## Sus scrofa PTPRG (protein-tyrosine-phosphatase)

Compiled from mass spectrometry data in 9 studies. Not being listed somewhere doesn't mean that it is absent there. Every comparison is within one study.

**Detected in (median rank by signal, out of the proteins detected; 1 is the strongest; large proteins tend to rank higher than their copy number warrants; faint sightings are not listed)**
- blood plasma — rank 210 of 1000 (1 study)
- cerebrospinal fluid — rank 390 of 740 (1 study)
- anterior pituitary cells — rank 1800 of 6400 (1 study)
- lung — rank 2600 of 6100 (1 study)
- pancreas — rank 3100 of 6500 (2 studies, 2500 to 3700)
- pituitary gland — rank 3100 of 6400 (1 study)
- longissimus dorsi muscle — rank 3100 of 5100 (1 study)

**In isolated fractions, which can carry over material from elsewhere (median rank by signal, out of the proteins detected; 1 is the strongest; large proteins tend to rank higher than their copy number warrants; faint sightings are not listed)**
- blood plasma, depleted of abundant proteins — rank 220 of 1100 (1 study)

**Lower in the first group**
- blood plasma of female Yorkshire pigs depleted of abundant proteins, 36 h into the experiment; abdominal sepsis with early APRV vs sham laparotomy: 1.6x (n=4)
- longissimus dorsi muscle of large-body Lijiang pigs; 6 months vs 0 months old, large-body Lijiang pigs: 2.1x (n=3)